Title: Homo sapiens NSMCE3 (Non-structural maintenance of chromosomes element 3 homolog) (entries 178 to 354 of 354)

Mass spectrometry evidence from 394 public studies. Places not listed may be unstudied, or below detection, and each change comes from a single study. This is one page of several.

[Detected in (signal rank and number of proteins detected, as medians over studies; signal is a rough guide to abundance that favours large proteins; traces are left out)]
- embryonic stem cells	no. 4000 of 7200 (5 studies, 3300 to 5200)
- HEL cells	no. 3500 of 5500 (1 study)
- MRC-5 cells (Homo sapiens with Simian adenovirus Y25 with Severe acute respiratory syndrome coronavirus 2)	no. 3700 of 5900 (1 study)
- HaCaT cells (Homo sapiens with Human alphaherpesvirus 1)	no. 3600 of 5800 (1 study)
- jejunal enteroids	no. 3900 of 6700 (1 study)
- SK-MEL-2 cells	no. 3900 of 6600 (1 study)
- Ishikawa cells	no. 4000 of 6800 (1 study)
- iPSC-derived cardiac cells	no. 4000 of 6800 (1 study)
- NCI-H929 cells	no. 4500 of 8500 (1 study)
- low-grade serous ovarian carcinoma cell lines	no. 3600 of 5500 (1 study)
- mesangial cells	no. 4000 of 6800 (1 study)
- QBI-293 cells	no. 4100 of 7000 (1 study)
- JJN-3 cells	no. 4500 of 8400 (1 study)
- Huh7 cells	no. 4200 of 7500 (6 studies, 2300 to 6100)
- MDA-MB-231-LM2 cells	no. 3700 of 5600 (1 study)
- ovarian clear cell carcinoma cells	no. 3800 of 6100 (1 study)
- MRC-5 cells	no. 3800 of 5900 (1 study)
- Calu-3 cells (Homo sapiens with Severe acute respiratory syndrome coronavirus 2)	no. 4200 of 7400 (2 studies, 4000 to 4500)
- Hep3B2.1-7 cells	no. 4000 of 6600 (1 study)
- NCI-H2030 cells	no. 3900 of 6200 (1 study)
- GP2d cells	no. 3900 of 6200 (1 study)
- prostate cancer cells	no. 4900 of 9600 (1 study)
- MFM223 and MDA-MB-231 cells	no. 4200 of 6900 (1 study)
- KM12 cells	no. 4100 of 6700 (1 study)
- craniopharyngioma	no. 3600 of 5300 (1 study)
- Ewing sarcoma xenograft tumors (Homo sapiens with Mus musculus)	no. 3800 of 5600 (1 study)
- U1 cells (Homo sapiens with Human immunodeficiency virus 1)	no. 4100 of 6400 (1 study)
- LNCaP cells	no. 4100 of 6600 (3 studies, 3200 to 4800)
- cancer-associated fibroblasts	no. 4200 of 6700 (2 studies, 3500 to 4800)
- BT-474 cells	no. 4500 of 7700 (2 studies, 3800 to 5200)
- Calu-3 cells	no. 4400 of 7400 (1 study)
- KG-1 cells	no. 4000 of 6000 (1 study)
- cultured cancer cells	no. 4700 of 8300 (1 study)
- RC-K8 cells	no. 4500 of 7800 (1 study)
- hTERT RPE-1 cells	no. 4500 of 7800 (2 studies, 4400 to 4700)
- LS1034 cells	no. 4600 of 7900 (1 study)
- KG-1a cells	no. 4000 of 6000 (1 study)
- H1299 cells	no. 4500 of 7500 (2 studies, 4200 to 4800)
- HEL92.1.7 cells	no. 4000 of 5800 (1 study)
- T47D cells	no. 4300 of 6900 (1 study)
- UT-7 cells	no. 4000 of 5900 (1 study)
- foreskin fibroblasts	no. 4500 of 7200 (1 study)
- gastric cancer cell lines	no. 4600 of 7500 (1 study)
- glioblastoma cells	no. 4900 of 8700 (2 studies, 3000 to 6800)
- SIG-M5 cells	no. 4000 of 5800 (1 study)
- PANC-1 cells	no. 4900 of 8500 (2 studies, 4300 to 5400)
- Caco-2 cells (Homo sapiens with Severe acute respiratory syndrome coronavirus 2)	no. 4600 of 7400 (1 study)
- Caco-2 cells	no. 4600 of 7400 (1 study)
- LS180 cells	no. 5500 of 11000 (1 study)
- GAMG cells	no. 4400 of 7000 (2 studies, 4400 to 4500)
- NB4 cells	no. 4100 of 6000 (1 study)
- VL-17A cells	no. 4200 of 6100 (1 study)
- KYSE-270 cells	no. 4900 of 8300 (1 study)
- prostate cancer organoids	no. 4600 of 7100 (1 study)
- MCF10A cells	no. 4700 of 7500 (2 studies, 3900 to 5400)
- MEG-01 cells	no. 4700 of 7400 (1 study)
- THP-1 cells	no. 4300 of 6200 (5 studies, 2500 to 4500)
- SW1463 cells	no. 5000 of 8600 (1 study)
- iPSC-derived astrocytes (Homo sapiens with JC polyomavirus)	no. 4700 of 7600 (1 study)
- head and neck squamous cell carcinoma tumor	no. 5200 of 9200 (1 study)
- osteoblasts	no. 4600 of 7100 (1 study)
- NCI-H660 cells	no. 5300 of 9500 (1 study)
- WM239A cells	no. 4600 of 7200 (1 study)
- Huh7 cells (Homo sapiens with MERS coronavirus)	no. 4500 of 6900 (1 study)
- induced neurons	no. 4800 of 7600 (3 studies, 2900 to 4800)
- BLM cells	no. 4800 of 7700 (1 study)
- lentoid bodies	no. 5100 of 8700 (1 study)
- IMR-90 cells	no. 4800 of 7500 (1 study)
- dermal microvascular endothelial cells	no. 4500 of 6500 (1 study)
- NCI-H1975 cells	no. 5000 of 7900 (1 study)
- A-498 cells	no. 4800 of 7400 (1 study)
- fibroblasts (Homo sapiens with Murine respirovirus)	no. 4800 of 7300 (1 study)
- iPSC-derived neurons	no. 5100 of 8100 (2 studies, 4600 to 5600)
- Ewing sarcoma cells	no. 4900 of 7300 (1 study)
- U-87 MG cells	no. 5100 of 7900 (2 studies, 4500 to 5600)
- BT-549 cells	no. 4800 of 7000 (1 study)
- kidney tubular epithelial cells	no. 5500 of 9200 (1 study)
- BT-20 cells	no. 5200 of 8100 (1 study)
- MCF7 and T47D cells	no. 5100 of 7400 (1 study)
- iPSC-derived dopaminergic neurons	no. 5600 of 8800 (1 study)
- colon organoids	no. 5200 of 7500 (1 study)
- H441 cells	no. 5300 of 7600 (1 study)

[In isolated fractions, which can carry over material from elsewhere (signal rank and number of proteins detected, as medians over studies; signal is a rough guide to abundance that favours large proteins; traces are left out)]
- RPE1 cells, chromatin	no. 820 of 4600 (1 study)
- HEK293 cells, Sarkosyl-soluble fraction	no. 930 of 3300 (1 study)

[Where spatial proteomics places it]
- nucleus	NCI-H1975 cells, NCI-H2009 cells, NCI-H727 cells, HEK293 cells, iNeurons
- chromatin	U2OS cells

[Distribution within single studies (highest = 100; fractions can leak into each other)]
- CAL-51 cells 100, SUM149PT cells 96, MCF7 cells 87, BT-20 cells 64, down to HCC1419 cells 43
- HCC1937 cells 100, HCC1599 cells 78, MDA-MB-231 cells 60, MDA-MB-453 cells 59, down to HCC2157 cells 42
- RPMI-7951 cells 100, A375 cells 96, G-361 cells 91, SK-MEL-3 cells 62, down to SK-MEL-1 cells 42
- PH5CH hepatocytes 100, HepG2 cells 92, HLF cells 80, HLE cells 72, down to Huh7 cells 13
- LPS141 cells 100, Jurkat cells 100, SK-MEL-147 cells 97, K562 cells 92, down to BLM cells 44
- MIA PaCa-2 cells 100, PANC-1 cells 47, HPAC cells 36, AsPC-1 cells 32, down to Panc 10.05 cells 6
- PH5CM-LTb1 cells 100, PH5CH cells 91, HepG2 cells 84, PH5CH-LTm cells 78, down to Huh7 cells 12
- fractions of neural stem cells: nucleus 100, whole 32, cytosol 27
- fractions of HEK293T cells: REEP5-positive ER membrane vesicles 100, microsomes 21, whole 20

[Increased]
- human A375 melanoma cells; A922500 (DGAT1 inhibitor, 72 h) vs untreated: 1.6× (n=3)
- human A549 cells; NS1 G184R vs NS1 G184 virus (dsRNA-binding mutant, F103/M106 background): 1.8× (n=6)
- human HEK293T cells; MLN4924 vs DMSO in cysteine-free medium: 1.7× (n=4)
- human HFFF-TERT fibroblasts; MG132 (from 2 h after infection) vs no MG132, in vaccinia virus infection at 12 h: 1.5× (n=3)
- H9 human embryonic stem cells differentiating into induced neurons by NGN2 induction; day 6 vs day 0 of neuronal differentiation: 1.3× (n=2)
- H9 human embryonic stem cells differentiating into induced neurons by NGN2 induction; day 12 vs day 0 of neuronal differentiation: 1.3× (n=2)
- human induced pluripotent stem cells 201B7 vs human dermal fibroblasts HDF1388 in culture; iPSC 201B7 vs parental dermal fibroblasts: 3.3× (n=3)
- human Ff-I01 iPSCs differentiated into hepatocyte-like cells in 2D culture; day 7 of differentiation vs day 0 iPSCs: 1.6× (n=3)
- human K029A melanoma cells; chronic BRAF-inhibitor resistant vs parental, both DMSO-treated: 1.6× (n=3)
- early-stage non-small cell lung cancer tumours; large cell neuroendocrine carcinoma vs adenocarcinoma: 1.4× (n=10)
- human POE Ewing sarcoma cells with doxycycline-inducible EWSR1-FLI1 shRNA; doxycycline-induced EWSR1-FLI1 knockdown vs untreated: 1.7× (n=3)
- human SH-SY5Y neuroblastoma cells; retinoic acid in 10% FBS for 6 days vs undifferentiated: 1.5× (n=3)
- human SH-SY5Y neuroblastoma cells; retinoic acid then retinoic acid plus TPA in 10% FBS for 6 days vs undifferentiated: 2.1× (n=3)
- human SH-SY5Y neuroblastoma cells; retinoic acid in 3% FBS for 6 days vs undifferentiated: 1.8× (n=3)

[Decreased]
- human 1BR3-hTERT immortalized fibroblasts; 6 Gy irradiation (48 h) vs untreated, in PBRM1 knockout cells: 1.5× (n=2)
- human 22Rv1 prostate cancer cells vs human RWPE-1 benign prostate epithelial cells; 22Rv1 prostate cancer cells vs benign RWPE-1 cells, both in MEM: 1.5× (n=3)
- human A549 lung adenocarcinoma cells; bleomycin (60 ug/mL, 72 h) vs DMSO control: 1.5× (n=5)
- primary B cells isolated from human peripheral blood and cultured; EBV infection (2 days) vs uninfected: 2.5× (n=3)
- primary B cells isolated from human peripheral blood and cultured; EBV infection (4 days) vs uninfected: 3× (n=3)
- primary B cells isolated from human peripheral blood and cultured; EBV infection (7 days) vs uninfected: 2.7× (n=3)
- primary B cells isolated from human peripheral blood and cultured; EBV infection (14 days) vs uninfected: 2× (n=3)
- primary B cells isolated from human peripheral blood and cultured; EBV infection (28 days) vs uninfected: 2× (n=3)
- human CD4+ T cells infected in vitro with wild-type HIV-1; tazemetostat vs DMSO, wild-type HIV-1 infection: 1.6× (n=6)
- differentiated epithelial cells of human colon organoids grown in vitro vs stem cells of human colon organoids grown in vitro; differentiated cells vs stem cells: 1.5× (n=3)
- 10-week cortical organoids differentiated from human induced pluripotent stem cells vs human induced pluripotent stem cells (UCLiOO017-A-1 line); cortical organoids (IDMA medium) vs undifferentiated iPSCs: quantified only in iPSC (n=3)
- human gingival fibroblasts cultured in vitro; HSV-1 infection 48 h vs 0 h: 1.7× (n=3)
- NP-40-soluble fraction of human IMR90 lung fibroblasts; replicative senescent vs proliferative, both ATP-supplemented: 1.6× (n=4)
- proliferative early-passage human IMR90 lung fibroblasts; serum starvation (0.01% FBS, 1 day) vs complete medium: 1.6× (n=3)
- human iPSC-derived cells carrying doxycycline-inducible NGN2, cultured feeder-free; day 7 of neuronal induction vs undifferentiated iPSCs: 1.6× (n=3)
- human iPSC-derived cardiomyocytes; day 60 vs day 5 of maturation, wild type: quantified only in WT day 5 (n=3)
- human iPSC-derived cardiomyocytes; day 60 vs day 5 of maturation, cTnC D65A mutant: quantified only in D65A day 5 (n=3)
- human induced pluripotent stem cells differentiated into keratinocytes in culture; day 17 of differentiation vs day 0: 2× (n=5)
- human KOLF2.1J iPSCs differentiated into neurons in culture; day 7 of neuronal differentiation vs undifferentiated iPSCs: 2.6× (n=5)
- human KOLF2.1J iPSCs differentiated into neurons in culture; day 10 of neuronal differentiation vs undifferentiated iPSCs: 4.3× (n=5)
- human KOLF2.1J iPSCs differentiated into neurons in culture; day 14 of neuronal differentiation vs undifferentiated iPSCs: 3.3× (n=5)
- human KOLF2.1J iPSCs differentiated into neurons in culture; day 21 of neuronal differentiation vs undifferentiated iPSCs: 5× (n=5)
- human KOLF2.1J iPSCs differentiated into neurons in culture; day 28 of neuronal differentiation vs undifferentiated iPSCs: quantified only in day 0 (n=5)
- human Ff-I01 iPSCs differentiated into hepatocyte-like cells in 2D culture; day 13 of differentiation vs day 0 iPSCs: 1.9× (n=3)
- human Ff-I01 iPSCs differentiated into hepatocyte-like cells in 2D culture; day 17 of differentiation vs day 0 iPSCs: 5.3× (n=2)
- human Ff-I01 iPSCs differentiated into hepatocyte-like cells in 2D culture; day 21 of differentiation vs day 0 iPSCs: 4.7× (n=3)
- human jejunal enteroids derived from adult stem cells; basal-out suspension culture vs Matrigel culture, both in differentiation medium for 6 days: 4× (n=4)
- human LNCaP cells grown in charcoal-stripped serum medium; 10 nM R1881 vs ethanol vehicle: 2.2× (n=3)
- human LUHMES cells differentiated towards neurons in culture; day 15 of differentiation vs day 0, wild type: 2.5× (n=3)
- human MDA-MB-231 breast cancer cells; palbociclib (7 days) vs DMSO, in serum-containing medium: 2.4× (n=2)
- human MDA-MB-231 breast cancer cells; palbociclib (7 days) vs DMSO, serum-free medium for the last 24 h: 2.3× (n=3)
- human PANC-1 pancreatic cancer cells; RMC-7977 (168 h) vs DMSO: 1.7× (n=3)
- human PC3 prostate cancer cells vs human RWPE-1 benign prostate epithelial cells; PC3 prostate cancer cells vs benign RWPE-1 cells, both in MEM: 2.4× (n=3)
- human RPE1 cells arrested in G1 with palbociclib; palbociclib alone (enlarged) vs palbociclib plus Torin1 for 6 days: 1.4× (n=3)
- human SH-SY5Y neuroblastoma cells; FT671 vs DMSO, undifferentiated: 1.6× (n=3)
- human SH-SY5Y neuroblastoma cells; differentiation for 10 days vs undifferentiated, wild type: 2× (n=3)
- human SUM159 breast cancer cells; MZ1-resistant vs parental: 2.5× (n=4)
- PMA-differentiated human THP-1 macrophages vs human THP-1 cells; PMA-differentiated M0 macrophages vs undifferentiated THP-1 monocytes: 2× (n=3)
- human WI-38 fibroblast cells; aging vs control: 3.3×

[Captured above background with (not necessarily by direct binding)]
- GFP pull-downs from human cultured epithelial cells; TXNDC15-GFP pull-down vs control IP: 26× (n=2)
- anti-HA pull-downs from human HEK293 cells; P44L HA-N-MYC pull-down vs control pull-down: 2.7× (n=2)
- anti-GFP pull-downs from human HEK293 cells; GFP-NRBP1 pull-down vs wild-type cells (no GFP), both treated with 0.5 M sorbitol for 30 min: 2.2× (n=5, technical repeats)
- streptavidin pull-downs of biotinylated proteins from human RKO cells expressing TurboID-TRIM52 vs streptavidin pull-downs of biotinylated proteins from human RKO cells expressing TurboID-EGFP; TurboID-TRIM52 pull-down vs TurboID-EGFP pull-down, both with epoxomicin: quantified only in TRIM52 epoxomicin (n=3)

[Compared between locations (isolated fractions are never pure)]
- Homo sapiens CD4+ T cells; nucleus vs cytosol, resting cells: 5.6× higher (n=3)
- Homo sapiens foreskin fibroblasts; nuclear vs cytoplasmic fraction, mock-infected: 4.6× higher (n=3)
- Homo sapiens HEK293F cells; nuclear fraction vs cytoplasmic fraction: quantified only in nucleus input (n=4)
- Homo sapiens; HT-29 cells vs iPSCs: 1.6× higher (n=3)
- human neural stem cells; nucleus vs whole cell input: 3.1× higher (n=4)
- human neural stem cells; nucleus vs cytosol: 3.7× higher (n=4)
- Homo sapiens; hSYN1::dTomato+ neurons vs SOX2::EGFP+ progenitors at day 40: 1.5× lower (n=3)
- Homo sapiens; hSYN1::dTomato+ neurons vs SOX2::EGFP+ progenitors at day 60: 1.4× lower (n=3)
- Homo sapiens; hSYN1::dTomato+ neurons vs SOX2::EGFP+ progenitors at day 90: 1.3× lower (n=3)
- Homo sapiens; hSYN1::dTomato+ neurons vs SOX2::EGFP+ progenitors at day 120: 1.3× lower (n=3)
- Homo sapiens; PC3 vs 22RV1 cells, both vehicle controls in full medium: 2.1× lower (n=2)
- Homo sapiens; RKO cells vs iPSCs: 1.4× higher (n=3)

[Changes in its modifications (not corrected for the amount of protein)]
- S304 phosphorylation (Q96MG7): human HaCaT cells; 10% serum (10 min) vs untreated: 29× lower (n=4)
- S304 phosphorylation (Q96MG7): human MIA PaCa-2 cells; 10% serum (10 min) vs untreated: 10× lower (n=4)
- S304 phosphorylation (Q96MG7): human U251 glioblastoma cells; 10 µM L41 (72 h) vs untreated: 1.7× higher (n=4)
- S57 phosphorylation (Q96MG7): human HepG2 cells; 10% serum (10 min) vs untreated: 3× lower (n=4)
- S64 phosphorylation (Q96MG7): human 5637 bladder cancer cells; hypoxia and glucose deprivation vs normoxia and glucose-replete: quantified only in 5637 normoxia (n=3)
- S64 phosphorylation (Q96MG7): human 59M ovarian cancer cells; CT45 siRNA vs control siRNA, carboplatin: 1.6× higher (n=4)
- S64 phosphorylation (Q96MG7): human HCT116 cells; Salmonella infection (30 min) vs uninfected: 1.8× lower (n=3)
- S64 phosphorylation (Q96MG7): human HCT116 cells; Salmonella infection (2 h) vs uninfected: 1.8× lower (n=3)
- S64 phosphorylation (Q96MG7): human foreskin fibroblast HFF-1 cells; monkeypox virus infection (24 h) vs mock: 2.2× lower (n=5)
- S64 phosphorylation (Q96MG7): human MIA PaCa-2 pancreatic cancer cells; MRTX1257 (24 h) vs DMSO: 1.3× lower (n=4)
- S64 phosphorylation (Q96MG7): human retinal pigment epithelial cells; USP7 inhibitor (4 h) vs untreated: 1.5× lower (n=2)
- S64 phosphorylation (Q96MG7): human RPE-1 retinal pigment epithelial cells; DYRK1A(WT)-SFB overexpression vs parental: 1.7× lower (n=4)
- S64 phosphorylation (Q96MG7): human RPE-1 retinal pigment epithelial cells; kinase-dead DYRK1A(K188R)-SFB vs wild-type DYRK1A-SFB overexpression: 1.5× higher (n=4)